# Bos taurus PPAT (Amidophosphoribosyltransferase) [F1MV22]

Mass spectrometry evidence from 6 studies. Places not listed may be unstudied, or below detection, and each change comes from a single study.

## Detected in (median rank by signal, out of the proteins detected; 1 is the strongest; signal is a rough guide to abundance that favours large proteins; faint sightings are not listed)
  MDBK cells (Bos taurus with Caprine alphaherpesvirus 1): rank 840 of 3100 (1 study)
  MDBK cells: rank 850 of 3100 (1 study)
  arcuate nucleus: rank 1900 of 4300 (1 study)
  granulosa cells: rank 2100 of 4100 (1 study)
  kidney: rank 2800 of 5200 (1 study)
  myoblasts: rank 2800 of 4800 (1 study)
  testis: rank 2900 of 4400 (1 study)

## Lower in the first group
  primary bovine myoblast lines derived from skeletal muscle and expanded in culture; conventional differentiation medium vs undifferentiated myoblasts in myoblast medium: 1.7-fold (n=2)